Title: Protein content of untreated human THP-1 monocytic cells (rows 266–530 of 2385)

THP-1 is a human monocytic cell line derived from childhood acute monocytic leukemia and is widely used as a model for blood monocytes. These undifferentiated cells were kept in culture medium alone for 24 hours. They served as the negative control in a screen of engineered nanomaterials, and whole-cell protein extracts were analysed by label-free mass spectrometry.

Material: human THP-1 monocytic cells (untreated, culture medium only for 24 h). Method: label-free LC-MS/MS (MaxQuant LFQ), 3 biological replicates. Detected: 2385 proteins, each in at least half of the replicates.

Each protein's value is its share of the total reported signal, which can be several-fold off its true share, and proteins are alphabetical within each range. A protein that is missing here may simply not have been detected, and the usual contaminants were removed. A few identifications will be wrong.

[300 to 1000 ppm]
AARS1; ABCE1; ACADM; ACAT1; ACIN1; ACO2; ACTR2; ADSS2; ALDOC; ALYREF; ANP32A.
ANPEP; ANXA4; API5; APRT; ARCN1; ARHGEF2; ARPC2; ARPC3; ARPC5; ATP5PD; ATP5PO.
ATP6V1A; ATP6V1B2; ATP6V1E1; ATXN2L; BSG; CALU; CAPRIN1; CBX3; CCAR2; CDC37; CDC42.
CDC5L; CHI3L1; CKAP4; CLTA; CMPK1; CNPY3; COLGALT1; COMT; COPB1; COPB2; COPG1.
COX5A; CPNE1; CS; CSDE1; CSTB; CTSG; CYRIB; DARS1; DBI; DBNL; DDB1.
DDOST; DDX21; DDX3X; DECR1; DHX15; DLD; DLST; DUT; ECH1; EDF1; EFHD2.
EFTUD2; EIF2S1; EIF2S3/EIF2S3B; EIF3A; EIF3C/EIF3CL; EIF3G; EIF4B; EIF5A/EIF5AL1; ELAVL1; ELMO1; EPB41L2.
ERLIN2; ERP44; ESYT1; ETFA; ETFB; FARSB; FDPS; FH; G3BP1; G6PD; GCN1.
GDI2; GMFG; GNAI2; GPI; GRB2; GTF2I; H2AZ2/H2AZ1; HDGF; HDLBP; HEXB; HLA-A.
HMGA1; HNRNPAB; HNRNPR; HP1BP3; HSD17B4; HSP90AB2P; HSPH1; IARS1; IDH1; IGF2BP2; ILF2.
ILF3; IMMT; INPP5D; IRF2BP2; KARS1; KHDRBS1; LAP3; LARS1; LBR; LMNB2; LONP1.
LRRC47; LRRC59; LRRFIP1; LYZ; MAN2B1; MAP4; MAPRE1; MAT2A; MCM2; MCM4; MICAL1.
MIF; MNDA; MRPL13; MTDH; MYL12A/MYL12B; NACA; NAP1L1; NAPA; NARS1; NNT; NONO.
NPEPPS; NSF; NUCB2; NUCKS1; NUDC; NUMA1; NUP210; OLA1; PABPN1/BCL2L2; PAK2; PCBP2.
PDE7A; PGAM1; PGLS; PGM2; PHB1; PHGDH; PPIH; PPP2R1A; PRDX4; PRKCD; PRPF19.
PSMA2; PSMA5; PSMA7; PSMD11; PSMD2; PTPN6; PTPRC; PUF60; PYCARD; PYGL; RAB14.
RAB1A; RAB7A; RACK1; RAD23B; RALY; RARS1; RBM14; RBM3; RCC2; RCSD1; RHOG.
RPL10A; RPL11; RPL12; RPL17; RPL18; RPL22; RPL27; RPL27A; RPL28; RPL29; RPL3.
RPL31; RPL35; RPL5; RPL8; RPL9; RPLP0/RPLP0P6; RPLP1; RPN2; RPS11; RPS20; RPS28.
RPS6; RPS7; RUVBL1; S100A9; SAFB; SARNP; SCP2; SEC22B; SF1; SF3A1; SF3B1.
SF3B2; SF3B3; SFN; SMAP2; SNRNP200; SNRNP70; SNRPA; SNRPD2; SNX3; SOD1; SPTAN1.
SQOR; SRRM2; SRSF2; SSB; ST13/ST13P4/ST13P5; SUB1; SUMO2; SUPT16H; THRAP3; TNPO1; TOP1.
TOR1AIP1; TPD52L2; TPP1; TRA2B; TRAP1; TRMT112; TUBB6; UBAP2L; UGGT1; USO1; VAPA.
VASP; VDAC2; XRN2; YARS1; YWHAE; YWHAH; YWHAQ.

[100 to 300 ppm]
ACTA1/ACTC1/ACTG2/…; PSMC1; TPT1; UQCRC1; VCL.